## TGGT1_227280 Dense granule protein GRA3, Toxoplasma gondii

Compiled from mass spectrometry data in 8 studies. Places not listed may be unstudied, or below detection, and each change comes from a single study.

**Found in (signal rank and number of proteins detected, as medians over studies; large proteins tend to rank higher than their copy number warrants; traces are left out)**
• cultured cells [#25 of 2600 (1 study)]
• tachyzoites [#530 of 4400 (3 studies, 140 to 560)]

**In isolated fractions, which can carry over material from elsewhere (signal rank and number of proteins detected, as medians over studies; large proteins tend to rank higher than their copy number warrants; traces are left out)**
• tachyzoites, ectosomes [#14 of 230 (1 study)]
• tachyzoites, exosomes [#25 of 320 (1 study)]
• tachyzoites, secreted proteins [#38 of 610 (1 study)]
• tachyzoites, vesicle-depleted supernatant [#62 of 510 (1 study)]
• tachyzoites, cytoskeleton [#140 of 980 (1 study)]

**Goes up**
• cultured human cells; Toxoplasma gondii infection vs uninfected: quantified only in infected (n=6)
• mitochondria enriched from cultured human cells; Toxoplasma gondii infection vs uninfected: quantified only in infected (n=3)
• Toxoplasma gondii tachyzoites (RH dKU80 background) complemented with TgPRO, grown in human fibroblasts and isolated; 1% oxygen vs 21% oxygen, in parasites with RNA-binding-deficient TgPRO mutant: 1.3x (n=3)

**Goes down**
• Toxoplasma gondii tachyzoites (RH dKU80 background) complemented with TgPRO, grown in human fibroblasts and isolated; RNA-binding-deficient TgPRO mutant vs wild-type TgPRO, both at ambient 21% oxygen: 1.6x (n=3)